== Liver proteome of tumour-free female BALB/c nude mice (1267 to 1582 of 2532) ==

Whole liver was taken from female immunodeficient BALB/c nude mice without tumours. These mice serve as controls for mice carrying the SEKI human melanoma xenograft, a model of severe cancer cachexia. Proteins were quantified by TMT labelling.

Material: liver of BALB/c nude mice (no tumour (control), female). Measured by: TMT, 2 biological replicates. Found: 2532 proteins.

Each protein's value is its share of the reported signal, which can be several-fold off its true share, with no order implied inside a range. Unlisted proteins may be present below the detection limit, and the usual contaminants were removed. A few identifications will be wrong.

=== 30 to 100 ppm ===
gene	description
A1cf	APOBEC1 complementation factor
Abhd11	sn-1-specific diacylglycerol lipase ABHD11
Acbd3	Golgi resident protein GCP60
Acin1	Apoptotic chromatin condensation inducer in the nucleus
Acss3	Acyl-CoA synthetase short-chain family member 3, mitochondrial
Adrm1	Proteasomal ubiquitin receptor ADRM1
Adss1	Adenylosuccinate synthetase isozyme 1
Afdn	Afadin
Afg3l2	Mitochondrial inner membrane m-AAA protease component AFG3L2
Afmid	Kynurenine formamidase
Agpat3	1-acyl-sn-glycerol-3-phosphate acyltransferase gamma
Alcam	CD166 antigen
Aldh16a1	Aldehyde dehydrogenase family 16 member A1
Aox1	Aldehyde oxidase 1
Ap1g1	AP-1 complex subunit gamma-1
Ap2a1	AP-2 complex subunit alpha-1
Ap2s1	AP-2 complex subunit sigma
Api5	Apoptosis inhibitor 5
Apip	Methylthioribulose-1-phosphate dehydratase
Apmap	Adipocyte plasma membrane-associated protein
Aqp1	Aquaporin-1
Arfgap2	ADP-ribosylation factor GTPase-activating protein 2
Arfgef1	Brefeldin A-inhibited guanine nucleotide-exchange protein 1
Arpc1a	Actin-related protein 2/3 complex subunit 1A
Aspg	60 kDa lysophospholipase
Atg3	Ubiquitin-like-conjugating enzyme ATG3
Atg7	Ubiquitin-like modifier-activating enzyme ATG7
Atl2	Atlastin-2
Atp13a1	Endoplasmic reticulum transmembrane helix translocase
Atp2a1	Sarcoplasmic/endoplasmic reticulum calcium ATPase 1
Atp6v1b2	V-type proton ATPase subunit B, brain isoform
Atp6v1e1	V-type proton ATPase subunit E 1
Atp6v1h	V-type proton ATPase subunit H
Azgp1	Zinc-alpha-2-glycoprotein
Btf3l4	Transcription factor BTF3 homolog 4
Carhsp1	Calcium-regulated heat stable protein 1
Cars1	Cysteine--tRNA ligase, cytoplasmic
Cbx3	Chromobox protein homolog 3
Cdk5rap3	CDK5 regulatory subunit-associated protein 3
Cfb	Complement factor B
Cgn	Cingulin
Chp1	Calcineurin B homologous protein 1
Cisd2	CDGSH iron-sulfur domain-containing protein 2
Cisd3	CDGSH iron-sulfur domain-containing protein 3, mitochondrial
Clic1	Chloride intracellular channel protein 1
Clint1	Clathrin interactor 1
Clpp	ATP-dependent Clp protease proteolytic subunit, mitochondrial
Clpx	ATP-dependent clpX-like chaperone, mitochondrial
Clu	Clusterin
Col14a1	Collagen alpha-1(XIV) chain
Col18a1	Collagen alpha-1(XVIII) chain
Cope	Coatomer subunit epsilon
Copz1	Coatomer subunit zeta-1
Coro1c	Coronin-1C
Coro7	Coronin-7
Cotl1	Coactosin-like protein
Cox7a2	Cytochrome c oxidase subunit 7A2, mitochondrial
Creg1	Protein CREG1
Crym	Ketimine reductase mu-crystallin
Ctsc	Dipeptidyl peptidase 1
Cul1	Cullin-1
Cyp2c55	Cytochrome P450 2C55
Cyp2d11	Cytochrome P450 2D11
Cyp8b1	7-alpha-hydroxycholest-4-en-3-one 12-alpha-hydroxylase
Czib	CXXC motif containing zinc binding protein
Dbnl	Drebrin-like protein
Dcps	m7GpppX diphosphatase
Ddx19a	ATP-dependent RNA helicase DDX19A
Ddx21	Nucleolar RNA helicase 2
Ddx4	ATP-dependent RNA helicase DDX4
Dera	Deoxyribose-phosphate aldolase
Derl1	Derlin-1
Dglucy	D-glutamate cyclase, mitochondrial
Dnm1l	Dynamin-1-like protein
Dpm1	Dolichol-phosphate mannosyltransferase subunit 1
Dsp	Desmoplakin
Dusp3	Dual specificity protein phosphatase 3
Dynll2	Dynein light chain 2, cytoplasmic
Eefsec	Selenocysteine-specific elongation factor
Eif1	Eukaryotic translation initiation factor 1
Eif3h	Eukaryotic translation initiation factor 3 subunit H
Eif3k	Eukaryotic translation initiation factor 3 subunit K
Eif3m	Eukaryotic translation initiation factor 3 subunit M
Eif4e	Eukaryotic translation initiation factor 4E
Elavl1	ELAV-like protein 1
Elovl2	Very long chain fatty acid elongase 2
Emc1	ER membrane protein complex subunit 1
Emc2	ER membrane protein complex subunit 2
Eny2	Transcription and mRNA export factor ENY2
Erg28	Ergosterol biosynthetic protein 28 homolog
Etnppl	Ethanolamine-phosphate phospho-lyase
Ewsr1	RNA-binding protein EWS
Fads2	Acyl-CoA 6-desaturase
Fam162a	Protein FAM162A
Fam210b	Protein FAM210B, mitochondrial
Fbxo6	F-box only protein 6
Fkbp8	Peptidyl-prolyl cis-trans isomerase FKBP8
Flot1	Flotillin-1
Fmo4	Dimethylaniline monooxygenase [N-oxide-forming] 4
G3bp1	Ras GTPase-activating protein-binding protein 1
G3bp2	Ras GTPase-activating protein-binding protein 2
Gale	UDP-glucose 4-epimerase
Gcsh	Glycine cleavage system H protein, mitochondrial
Gdi1	Rab GDP dissociation inhibitor alpha
Gfpt1	Glutamine--fructose-6-phosphate aminotransferase [isomerizing] 1
Gfus	GDP-L-fucose synthase
Ggact	Gamma-glutamylaminecyclotransferase
Gjb1	Gap junction beta-1 protein
Glg1	Golgi apparatus protein 1
Gm2a	Ganglioside GM2 activator
Gmppb	Mannose-1-phosphate guanylyltransferase catalytic subunit beta
Gnai2	Guanine nucleotide-binding protein G(i) subunit alpha-2
Gnas	Guanine nucleotide-binding protein G(s) subunit alpha isoforms short
Golim4	Golgi integral membrane protein 4
Gpam	Glycerol-3-phosphate acyltransferase 1, mitochondrial
Gsdmd	Gasdermin-D
Gstm7	Glutathione S-transferase Mu 7
Gusb	Beta-glucuronidase
Hck	Tyrosine-protein kinase HCK
Hdhd2	Haloacid dehalogenase-like hydrolase domain-containing protein 2
Hip1r	Huntingtin-interacting protein 1-related protein
Hmbs	Porphobilinogen deaminase
Hmgn5	High mobility group nucleosome-binding domain-containing protein 5
Hmox2	Heme oxygenase 2
Hnrnpul2	Heterogeneous nuclear ribonucleoprotein U-like protein 2
Hprt1	Hypoxanthine-guanine phosphoribosyltransferase
Hspb8	Heat shock protein beta-8
Hspg2	Basement membrane-specific heparan sulfate proteoglycan core protein
Iah1	Isoamyl acetate-hydrolyzing esterase 1 homolog
Ilk	Scaffold protein ILK
Inhca	Inhibitor of carbonic anhydrase
Ipo5	Importin-5
Isyna1	Inositol-3-phosphate synthase 1
Itgb1	Integrin beta-1
Itpa	Inosine triphosphate pyrophosphatase
Jup	Junction plakoglobin
Kif5b	Kinesin-1 heavy chain
L3hypdh	Trans-L-3-hydroxyproline dehydratase
Lcn2	Neutrophil gelatinase-associated lipocalin
Lonp2	Lon protease homolog 2, peroxisomal
Lsm7	U6 snRNA-associated Sm-like protein LSm7
Lsr	Lipolysis-stimulated lipoprotein receptor
Lss	Lanosterol synthase
Luc7l2	Putative RNA-binding protein Luc7-like 2
Magt1	Dolichyl-diphosphooligosaccharide--protein glycosyltransferase subunit MAGT1
Mapk1	Mitogen-activated protein kinase 1
Marcks	Myristoylated alanine-rich C-kinase substrate
Mat2b	Methionine adenosyltransferase 2 subunit beta
Mavs	Mitochondrial antiviral-signaling protein
Mbl2	Mannose-binding protein C
Mesd	LRP chaperone MESD
Mgll	Monoglyceride lipase
Mia2	Melanoma inhibitory activity protein 2
Mia3	Transport and Golgi organization protein 1 homolog
Mif	Macrophage migration inhibitory factor
Mocs1	Molybdenum cofactor biosynthesis protein 1
Mrc1	Macrophage mannose receptor 1
Mrpl37	Large ribosomal subunit protein mL37
Mrps22	Small ribosomal subunit protein mS22
Mrps23	Small ribosomal subunit protein mS23
Mrps31	Small ribosomal subunit protein mS31
Mrps34	Small ribosomal subunit protein mS34
Mrps5	Small ribosomal subunit protein uS5m
Mt-Cyb	Cytochrome b
Mtnd1	NADH-ubiquinone oxidoreductase chain 1
Mtpn	Myotrophin
Mtx2	Metaxin-2
Mup17	Major urinary protein 17
Mup3	Major urinary protein 3
Mybbp1a	Myb-binding protein 1A
Myo18a	Unconventional myosin-XVIIIa
Nags	N-acetylglutamate synthase, mitochondrial
Nans	N-acetylneuraminate-9-phosphate synthase
Nap1l1	Nucleosome assembly protein 1-like 1
Napa	Alpha-soluble NSF attachment protein
Ndufa11	NADH dehydrogenase [ubiquinone] 1 alpha subcomplex subunit 11
Ndufb9	NADH dehydrogenase [ubiquinone] 1 beta subcomplex subunit 9
Ndufs5	NADH dehydrogenase [ubiquinone] iron-sulfur protein 5
Ndufv3	NADH dehydrogenase [ubiquinone] flavoprotein 3, mitochondrial
Nfs1	Cysteine desulfurase
Nmral1	NmrA-like family domain-containing protein 1
Nolc1	Nucleolar and coiled-body phosphoprotein 1
Nploc4	Nuclear protein localization protein 4 homolog
Nt5c	5'(3')-deoxyribonucleotidase, cytosolic type
Nucks1	Nuclear ubiquitous casein and cyclin-dependent kinase substrate 1
Nudc	Nuclear migration protein nudC
Nudt19	Acyl-coenzyme A diphosphatase NUDT19
Nudt2	Bis(5'-nucleosyl)-tetraphosphatase [asymmetrical]
Osbp	Oxysterol-binding protein 1
Otub1	Ubiquitin thioesterase OTUB1
Pafah2	Platelet-activating factor acetylhydrolase 2, cytoplasmic
Parva	Alpha-parvin
Pcyox1	Prenylcysteine oxidase 1
Pdcd6	Programmed cell death protein 6
Pdhx	Pyruvate dehydrogenase protein X component, mitochondrial
Pdlim5	PDZ and LIM domain protein 5
Pdxdc1	Pyridoxal-dependent decarboxylase domain-containing protein 1
Pdxk	Pyridoxal kinase
Pex11a	Peroxisomal membrane protein 11A
Pex14	Peroxisomal membrane protein PEX14
Pfkfb1	6-phosphofructo-2-kinase/fructose-2,6-bisphosphatase 1
Pfkl	ATP-dependent 6-phosphofructokinase, liver type
Phpt1	14 kDa phosphohistidine phosphatase
Pigr	Polymeric immunoglobulin receptor
Pitpnb	Phosphatidylinositol transfer protein beta isoform
Plbd1	Phospholipase B-like 1
Plin3	Perilipin-3
Pmpca	Mitochondrial-processing peptidase subunit alpha
Pmpcb	Mitochondrial-processing peptidase subunit beta
Poldip2	Polymerase delta-interacting protein 2
Ppcs	Phosphopantothenate--cysteine ligase
Ppm1a	Protein phosphatase 1A
Ppp1ca	Serine/threonine-protein phosphatase PP1-alpha catalytic subunit
Ppp1cb	Serine/threonine-protein phosphatase PP1-beta catalytic subunit
Ppp1r7	Protein phosphatase 1 regulatory subunit 7
Prg4	Proteoglycan 4
Prkar1a	cAMP-dependent protein kinase type I-alpha regulatory subunit
Proc	Vitamin K-dependent protein C
Prpf8	Pre-mRNA-processing-splicing factor 8
Prps1	Ribose-phosphate pyrophosphokinase 1
Prxl2a	Peroxiredoxin-like 2A
Psmd14	26S proteasome non-ATPase regulatory subunit 14
Psmd5	26S proteasome non-ATPase regulatory subunit 5
Ptpa	Serine/threonine-protein phosphatase 2A activator
Pym1	Partner of Y14 and mago
Pyroxd2	Pyridine nucleotide-disulfide oxidoreductase domain-containing protein 2
Q8WUR0	Protein C19orf12 homolog
Rab10	Ras-related protein Rab-10
Rab5c	Ras-related protein Rab-5C
Rdh11	Retinol dehydrogenase 11
Rer1	Protein RER1
Rhot1	Mitochondrial Rho GTPase 1
Rmdn3	Regulator of microtubule dynamics protein 3
Rnpep	Aminopeptidase B
Rsu1	Ras suppressor protein 1
Samhd1	Deoxynucleoside triphosphate triphosphohydrolase SAMHD1
Sbds	Ribosome maturation protein SBDS
Scd1	Acyl-CoA desaturase 1
Scpep1	Retinoid-inducible serine carboxypeptidase
Septin9	Septin-9
Serpinh1	Serpin H1
Sf3b3	Splicing factor 3B subunit 3
Sgpl1	Sphingosine-1-phosphate lyase 1
Skic8	Superkiller complex protein 8
Slc22a1	Solute carrier family 22 member 1
Slc25a21	Mitochondrial 2-oxodicarboxylate carrier
Slc25a42	Mitochondrial coenzyme A transporter SLC25A42
Slc67a1	Solute carrier family 22 member 18
Slc6a12	Sodium- and chloride-dependent betaine transporter
Slc7a2	Cationic amino acid transporter 2
Slco1a1	Solute carrier organic anion transporter family member 1A1
Slirp	SRA stem-loop-interacting RNA-binding protein, mitochondrial
Snrnp70	U1 small nuclear ribonucleoprotein 70 kDa
Snrpa	U1 small nuclear ribonucleoprotein A
Sntb1	Beta-1-syntrophin
Snu13	NHP2-like protein 1
Snx2	Sorting nexin-2
Snx5	Sorting nexin-5
Snx6	Sorting nexin-6
Soat2	Sterol O-acyltransferase 2
Spcs1	Signal peptidase complex subunit 1
Spryd4	SPRY domain-containing protein 4
Sptb	Spectrin beta chain, erythrocytic
Srp54	Signal recognition particle subunit SRP54
Srsf2	Serine/arginine-rich splicing factor 2
Srsf6	Serine/arginine-rich splicing factor 6
Srsf7	Serine/arginine-rich splicing factor 7
Ssr3	Translocon-associated protein subunit gamma
Stat1	Signal transducer and activator of transcription 1
Sts	Steryl-sulfatase
Sugct	Succinyl-CoA:glutarate CoA-transferase
Sult1b1	Sulfotransferase 1B1
Tbc1d8b	TBC1 domain family member 8B
Tbl2	Transducin beta-like protein 2
Tfam	Transcription factor A, mitochondrial
Tfr2	Transferrin receptor protein 2
Thrap3	Thyroid hormone receptor-associated protein 3
Timm8b	Mitochondrial import inner membrane translocase subunit Tim8 B
Timm9	Mitochondrial import inner membrane translocase subunit Tim9
Tjp1	Tight junction protein 1
Tm9sf3	Transmembrane 9 superfamily member 3
Tmed4	Transmembrane emp24 domain-containing protein 4
Tmed5	Transmembrane emp24 domain-containing protein 5
Tmem120a	Transmembrane protein 120A
Tmod3	Tropomodulin-3
Tnks1bp1	182 kDa tankyrase-1-binding protein
Tomm40	Mitochondrial import receptor subunit TOM40 homolog
Top1	DNA topoisomerase 1
Tor1aip2	Torsin-1A-interacting protein 2
Tpp1	Tripeptidyl-peptidase 1
Tra2b	Transformer-2 protein homolog beta
Tram1	Translocating chain-associated membrane protein 1
Trim28	Transcription intermediary factor 1-beta
Twf1	Twinfilin-1
Txn2	Thioredoxin, mitochondrial
Txndc17	Thioredoxin domain-containing protein 17
Txnrd2	Thioredoxin reductase 2, mitochondrial
Tymp	Thymidine phosphorylase
U2af1	Splicing factor U2AF 35 kDa subunit
Ubap2l	Ubiquitin-associated protein 2-like
Ube2k	Ubiquitin-conjugating enzyme E2 K
Ube2v1	Ubiquitin-conjugating enzyme E2 variant 1
Ubqln1	Ubiquilin-1
Ubxn1	UBX domain-containing protein 1
Ubxn4	UBX domain-containing protein 4
Ufc1	Ubiquitin-fold modifier-conjugating enzyme 1
Ufl1	E3 UFM1-protein ligase 1
Umps	Uridine 5'-monophosphate synthase
Urod	Uroporphyrinogen decarboxylase
Vamp8	Vesicle-associated membrane protein 8
Vat1	Synaptic vesicle membrane protein VAT-1 homolog
Vps25	Vacuolar protein-sorting-associated protein 25
Vps29	Vacuolar protein sorting-associated protein 29
Vwa5a	von Willebrand factor A domain-containing protein 5A
Xpo1	Exportin-1
Ybx1	Y-box-binding protein 1